Exportin-2 (CSE1L) in Felis catus

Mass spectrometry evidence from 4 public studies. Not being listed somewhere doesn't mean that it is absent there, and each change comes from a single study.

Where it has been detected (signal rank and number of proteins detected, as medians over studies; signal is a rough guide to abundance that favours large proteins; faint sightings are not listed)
- blood serum; rank 280 of 1600 (1 study)
- oocytes; rank 750 of 3200 (1 study)
- renal cortex; rank 1400 of 2600 (1 study)
- skeletal muscle; rank 1300 of 2100 (1 study)
- renal medulla; rank 1700 of 2400 (1 study)